**PIF5 ATP-dependent DNA helicase PIF5 in Trypanosoma brucei**

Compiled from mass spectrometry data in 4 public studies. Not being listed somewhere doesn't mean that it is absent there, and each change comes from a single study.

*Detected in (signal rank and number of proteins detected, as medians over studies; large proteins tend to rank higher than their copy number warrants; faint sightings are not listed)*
• bloodstream-form parasites (Trypanosoma brucei brucei with Mus musculus)	no. 2000 of 5300 (1 study)
• bloodstream form	no. 2300 of 3900 (1 study)
• cultured cells	no. 2100 of 3200 (2 studies, 1600 to 2600)